Tripartite motif containing 33 (TRIM33) in Chlorocebus sabaeus

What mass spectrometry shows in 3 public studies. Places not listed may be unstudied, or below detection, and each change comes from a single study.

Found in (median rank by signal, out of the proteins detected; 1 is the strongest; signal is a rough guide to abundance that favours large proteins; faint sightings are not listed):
- COS-7 cells  no. 3500 of 7900 (1 study)
- Vero E6 cells (Chlorocebus sabaeus with Severe acute respiratory syndrome coronavirus 2)  no. 3300 of 5300 (2 studies, 2900 to 3800)
- Vero E6 cells  no. 3800 of 6100 (1 study)